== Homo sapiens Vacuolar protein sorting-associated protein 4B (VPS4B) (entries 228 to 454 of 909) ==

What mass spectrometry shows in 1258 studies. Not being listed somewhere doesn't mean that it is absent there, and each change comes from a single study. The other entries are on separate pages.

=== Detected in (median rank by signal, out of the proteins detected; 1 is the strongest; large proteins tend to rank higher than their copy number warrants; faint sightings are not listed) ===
CD34+ hematopoietic stem/progenitor cells: #1400 of 7000 (1 study)
A431 cells: #1300 of 6200 (4 studies, 1100 to 2200)
LS180 cells: #1700 of 11000 (1 study)
monocytes: #900 of 2900 (4 studies, 670 to 1500)
peripheral blood leukemia cells: #1200 of 5600 (3 studies, 1000 to 1700)
kidney tubular epithelial cells: #1600 of 9200 (1 study)
breast: #1100 of 4200 (4 studies, 690 to 2300)
HSB-2 cells: #960 of 3300 (1 study)
U1 cells (Homo sapiens with Human immunodeficiency virus 1): #1300 of 6400 (1 study)
SET-2 cells: #1300 of 5900 (1 study)
thymus: #930 of 3100 (1 study)
uterine fluid: #830 of 2400 (1 study)
monocyte-derived mature dendritic cells (Homo sapiens with Human alphaherpesvirus 1): #1100 of 3900 (1 study)
MEG-01 cells: #1400 of 7300 (2 studies, 850 to 2000)
tear fluid and conjunctival cells: #560 of 1100 (1 study)
BLM cells: #1500 of 7700 (1 study)
HFFF-TERT fibroblasts (Homo sapiens with human cytomegalovirus): #1300 of 5800 (1 study)
PEER cells: #1000 of 3400 (1 study)
SK-OV-3 cells: #1100 of 4400 (4 studies, 980 to 2200)
KBM-7 cells: #1500 of 7500 (1 study)
mature monocyte-derived dendritic cells: #1100 of 3800 (1 study)
medulloblastoma tumor: #1600 of 8300 (1 study)
MCF10A cells: #1200 of 4500 (10 studies, middle half 790 to 1500)
1321N1 cells: #1800 of 11000 (1 study)
endothelial colony forming cells: #1600 of 8300 (1 study)
activated CD4+ T cells: #1000 of 3400 (1 study)
induced neurons: #1500 of 7600 (3 studies, 1300 to 2200)
CCRF-CEM cells: #1000 of 3600 (1 study)
OSU-CLL cells: #510 of 840 (1 study)
RT-112 cells: #890 of 2600 (1 study)
monocyte-derived mature dendritic cells: #1100 of 3900 (1 study)
prostate cancer cells: #1600 of 8400 (2 studies, 1100 to 2100)
anterior lens capsule: #1300 of 5500 (1 study)
liver spheroids: #1400 of 5900 (1 study)
mesangial cells: #1500 of 6800 (1 study)
synovial fibroblasts: #1100 of 4100 (2 studies, 940 to 1300)
kidney endothelial cells: #1600 of 8500 (1 study)
blood outgrowth endothelial cells: #1600 of 8300 (1 study)
A375 cells: #1400 of 5900 (14 studies, middle half 1100 to 2000)
ovarian carcinoma: #1200 of 4400 (1 study)
colon organoids: #1000 of 3300 (3 studies, 430 to 1200)
lung endothelial cells: #1600 of 8500 (1 study)
A431/CCKBR cells: #1100 of 3500 (1 study)
UT-7 cells: #1400 of 5900 (1 study)
OCI-AML2 cells: #1300 of 5200 (2 studies, 990 to 1600)
leukocytes: #530 of 880 (1 study)
LS1034 cells: #1600 of 7900 (1 study)
MOLT-16 cells: #1000 of 3400 (1 study)
enteroids: #1400 of 6300 (1 study)
pancreatic β-like cell spheroids: #870 of 2400 (1 study)
Panc-1 cells: #1400 of 5900 (7 studies, 990 to 3300)
cardiac endothelial cells: #1600 of 8400 (1 study)
MKL-1 cells (Homo sapiens with Merkel cell polyomavirus): #1100 of 3900 (1 study)
colon: #1200 of 4300 (9 studies, middle half 990 to 1400)
PeTa cells: #1100 of 3700 (1 study)
22Rv1 cells: #1300 of 5100 (8 studies, middle half 1100 to 1400)
NCH82 cells: #920 of 2600 (1 study)
bronchoalveolar lavage fluid: #810 of 2000 (3 studies, 330 to 1100)
LX-2 cells: #1600 of 7300 (2 studies, 1500 to 1600)
urothelial tumor cells: #1100 of 3700 (1 study)
TT cells: #1600 of 8100 (1 study)
PANC-1 and stellate cell co-culture: #850 of 2200 (1 study)
Calu-3 cells: #1600 of 7400 (2 studies, 970 to 2200)
medulloblastoma: #1600 of 7700 (2 studies, 1500 to 1700)
HEL92.1.7 cells: #1400 of 5800 (1 study)
NCI-H292 cells: #1400 of 6000 (1 study)
LNCaP cells: #1400 of 6000 (7 studies, 940 to 1900)
liver sinusoidal endothelial cells: #1500 of 6800 (1 study)
RCC4 cells: #1500 of 6300 (1 study)
SaOS-2 cells: #1300 of 5400 (2 studies, 900 to 1800)
lung microvascular endothelial cells: #1200 of 4600 (1 study)
primary hepatocytes: #1300 of 5400 (2 studies, 1300 to 1400)
Ramos cells: #1400 of 5500 (4 studies, 1200 to 1700)
monocyte-derived macrophages: #1100 of 3900 (10 studies, middle half 880 to 1400)
HMy2.C1R cells: #1600 of 7700 (1 study)
melanoma tumor: #960 of 2700 (1 study)
HCT116 cells: #1300 of 5100 (32 studies, middle half 1100 to 1700)
astrocytes: #1200 of 4000 (3 studies, 980 to 2300)
HEL cells: #1400 of 5500 (1 study)
SNU-C5 cells (Homo sapiens with Escherichia coli): #1800 of 9100 (1 study)
brown adipocytes: #1000 of 3100 (1 study)
SNU-C5 cells: #1700 of 8000 (1 study)
induced pluripotent stem cells: #1600 of 7300 (18 studies, middle half 1400 to 1800)
placenta barrier model: #1600 of 7000 (1 study)
RPTEC/TERT1 cells: #1100 of 3300 (2 studies, 1000 to 1200)
liver endothelial cells: #1700 of 8400 (1 study)
intestinal organoid monolayers (Homo sapiens with microbial community): #1500 of 6300 (1 study)
SK-MEL-147 cells: #1700 of 8000 (1 study)
jejunal mucosa: #1500 of 6400 (1 study)
U-87 MG cells: #1600 of 7400 (3 studies, 1600 to 3700)
mammary epithelial and breast cancer cell lines: #1200 of 4300 (1 study)
dermal lymphatic endothelial cells: #1300 of 4600 (1 study)
circulating osteoprogenitor cells: #1000 of 2900 (1 study)
bladder cancer cell lines: #1300 of 4900 (1 study)
ERα-CALUX cells: #1300 of 4700 (1 study)
iPSC-derived cardiac cells: #1600 of 6800 (1 study)
MRC-5 cells: #1300 of 4700 (2 studies, 1000 to 1600)
RKO cells: #1400 of 5200 (9 studies, middle half 1100 to 1700)
low-density neutrophils: #1100 of 3200 (1 study)
PL45 cells: #950 of 2500 (1 study)
iPSC-derived neuronal cells: #1700 of 7600 (1 study)
iPSC-derived astrocytes: #1600 of 6900 (3 studies, 1400 to 1900)
exocrine pancreas parenchyma: #1500 of 5900 (1 study)
pelvis: #1400 of 5400 (1 study)
HFF-1 cells: #1300 of 4700 (4 studies, 890 to 2000)
HPDE cells: #970 of 2500 (1 study)
tonsil: #1200 of 3600 (2 studies, 990 to 1300)
umbilical vein endothelial cells: #1400 of 5400 (5 studies, 1100 to 1900)
CD4+ CAR-T cells: #1400 of 5100 (1 study)
tumor pericytes: #1500 of 5600 (1 study)
cancer-associated fibroblasts: #1600 of 6700 (2 studies, 1200 to 2000)
DLD-1 cells: #1300 of 4200 (8 studies, middle half 1100 to 1600)
KGN cells: #1200 of 4100 (3 studies, 1100 to 1500)
Merkel cell carcinoma xenograft tumor (Homo sapiens with Mus musculus): #2000 of 11000 (1 study)
iPSC-derived cardioids: #1300 of 4600 (1 study)
MelJuSo cells: #1400 of 5000 (2 studies, 1200 to 1600)
brain endothelial cells: #1800 of 8500 (1 study)
gastric tumor stroma: #780 of 1500 (1 study)
cardiac microtissue: #1100 of 3300 (1 study)
NCI-H929 cells: #1800 of 8500 (1 study)
cultured breast cell line: #1600 of 6900 (1 study)
pancreatic stellate cells: #1300 of 4200 (1 study)
intestine: #1000 of 2600 (1 study)
thrombus: #950 of 2300 (1 study)
pancreas: #1200 of 3600 (6 studies, 720 to 1600)
tumor-associated macrophages: #1400 of 4700 (2 studies, 860 to 1800)
jejunal enterocytes: #1600 of 6200 (1 study)
bone marrow: #1200 of 3800 (2 studies, 1200 to 1300)
OKF6/TERT1 cells: #1300 of 4100 (1 study)
ileum: #1200 of 3500 (1 study)
bone marrow leukemic blasts: #930 of 2200 (1 study)
stem cell-derived cerebral organoids: #1500 of 5600 (1 study)
spleen: #1100 of 3200 (1 study)
synovial membrane: #1700 of 7000 (1 study)
myoblasts: #1000 of 2700 (2 studies, 930 to 1200)
pancreatic cancer cell lines: #1200 of 3500 (1 study)
HPAF-II cells: #1100 of 2700 (3 studies, 790 to 1700)
olfactory neuroepithelial cells: #1100 of 2900 (1 study)
nasal mucosa: #1300 of 4000 (1 study)
sonicate fluid: #1100 of 2700 (1 study)
cancer cell lines: #1700 of 6900 (2 studies)
amniotic fluid: #840 of 1700 (2 studies, 560 to 1100)
mesenchymal stem cells: #1600 of 6300 (3 studies, 1200 to 1600)
colorectal cancer organoids: #1600 of 6300 (2 studies, 1300 to 2000)
A549 cells: #1600 of 6300 (27 studies, middle half 1400 to 1800)
bone marrow plasma cells: #1400 of 4900 (2 studies, 800 to 2100)
dermal fibroblasts: #1500 of 5300 (10 studies, middle half 1100 to 1600)
coronary artery endothelial cells: #1300 of 3900 (2 studies, 850 to 1700)
NB1 cells: #1900 of 8300 (2 studies, 1300 to 2400)
NCI-H23 cells: #1500 of 5400 (2 studies, 980 to 2000)
lung: #1200 of 3200 (8 studies, middle half 1100 to 1500)
BJ fibroblasts: #1000 of 2500 (1 study)
MIA PaCa-2 cells: #1500 of 5200 (9 studies, middle half 1300 to 1500)
cardiac fibroblasts: #1200 of 3200 (2 studies)
trophectoderm stem cells: #1100 of 3000 (1 study)
Ishikawa cells: #1500 of 5400 (2 studies, 1300 to 1800)
coronary artery smooth muscle cells: #1200 of 3600 (2 studies, 1000 to 1500)
glioblastoma cells: #1700 of 6400 (5 studies, 1300 to 2800)
QBI-293 cells: #1700 of 7000 (1 study)
LS174T cells: #1400 of 4700 (2 studies, 1200 to 1700)
iPSC-derived cardiomyocytes: #1600 of 6200 (5 studies, 1100 to 3600)
HT-1080 cells: #1500 of 5000 (5 studies, 1100 to 2200)
placenta: #1000 of 2500 (1 study)
iPSC-derived podocytes: #1200 of 3400 (1 study)
SQ20B cells: #1200 of 3200 (1 study)
U2OS cells: #1500 of 5400 (17 studies, middle half 1200 to 2400)
HAP1 cells: #1800 of 7100 (10 studies, middle half 1000 to 2100)
MDA-MB-468 cells: #1600 of 5600 (5 studies, 1300 to 2200)
honeycomb cyst airway: #1200 of 3500 (1 study)
T cells: #1300 of 3900 (6 studies, 1100 to 2000)
RPE1 cells: #1300 of 3800 (4 studies, 560 to 1600)
diffuse intrinsic pontine glioma cells: #1100 of 2600 (1 study)
colorectal tumor: #1300 of 4000 (5 studies, 880 to 1600)
RD cells: #1900 of 7700 (2 studies, 1200 to 2600)
lymphoblastoid cells: #1300 of 3600 (2 studies, 1200 to 1300)
HEK293 cells: #1600 of 6000 (44 studies, middle half 1200 to 2100)
myoblasts (Homo sapiens with Zika virus): #1200 of 3300 (1 study)
sperm: #1800 of 6800 (2 studies, 1400 to 2100)
T24 cells: #1400 of 4400 (4 studies, 890 to 2100)
HPAC cells: #1400 of 4300 (2 studies, 960 to 1800)
breast tumor: #1400 of 4100 (7 studies, 760 to 2000)
macrophages: #1300 of 3600 (2 studies)
fibroblastic foci: #1100 of 2700 (1 study)
kidney: #1300 of 3600 (4 studies, 1200 to 1600)
femoral artery: #1300 of 3600 (1 study)
Hs 766T cells: #1100 of 2700 (1 study)
HPNE cells: #1500 of 4900 (1 study)
SK-MEL-239 cells: #1500 of 4700 (1 study)
MRC-5 cells (Homo sapiens with Simian adenovirus Y25 with Severe acute respiratory syndrome coronavirus 2): #1700 of 5900 (1 study)
MDA-MB-415 cells: #1400 of 4000 (1 study)
PSN1 cells: #2100 of 8900 (1 study)
skin tumor: #1800 of 6500 (1 study)
HMEC-1 cells: #1300 of 3300 (1 study)
MNT-1 cells: #1700 of 5800 (2 studies, 1200 to 2100)
gastric cancer cell lines: #1900 of 7500 (1 study)
WI-38 cells: #1100 of 2500 (1 study)
A673 cells: #1700 of 5900 (2 studies, 1300 to 2100)
jejunal enteroids: #1800 of 6700 (1 study)
patient-derived glioblastoma cells: #1400 of 4100 (1 study)
UPMD2 cells: #1200 of 3200 (1 study)
HFF-1 cells (Homo sapiens with Human betaherpesvirus 5): #1600 of 5100 (1 study)
ReN-derived astrocytes: #1100 of 2300 (1 study)
OVCAR-3 cells: #2100 of 8700 (2 studies, 990 to 3100)
SK-MEL-28 cells: #1900 of 7000 (2 studies, 1700 to 2000)
umbilical cord blood: #1000 of 2200 (1 study)
sensorimotor cortex: #1300 of 3200 (1 study)
Capan-2 cells: #1400 of 3700 (2 studies, 1100 to 1600)
UPMM2 cells: #1200 of 3000 (1 study)
UPMM3 cells: #1300 of 3200 (1 study)
embryoid bodies: #1900 of 7200 (1 study)
A549 cells (Homo sapiens with Simian adenovirus Y25 with Severe acute respiratory syndrome coronavirus 2): #1800 of 6400 (1 study)
A-498 cells: #1600 of 5300 (2 studies, 1500 to 1800)
Hep3B2.1-7 cells: #1800 of 6600 (1 study)
HFF-1 cells (Homo sapiens with Monkeypox virus): #1200 of 3000 (1 study)
pancreatic ductal adenocarcinoma xenograft (Homo sapiens with Mus musculus): #1200 of 2800 (1 study)
myotubes: #1300 of 3500 (2 studies, 940 to 1700)
LM3 cells: #1600 of 5300 (1 study)
MDA-MB-231 cells: #1600 of 4900 (31 studies, middle half 1200 to 1900)
liver: #1600 of 4700 (19 studies, middle half 1300 to 1900)
A2780 cells: #1900 of 7300 (3 studies, 1400 to 3300)
iPSC-derived midbrain progenitor cells: #1900 of 6700 (1 study)
blood serum: #830 of 1300 (1 study)
SW1463 cells: #2100 of 8600 (1 study)
HFE145 cells: #1100 of 2400 (1 study)
OCI cells: #1200 of 2900 (1 study)
iPSC-derived dopaminergic neurons: #2100 of 8800 (1 study)
colon submucosa/wall: #1300 of 3000 (1 study)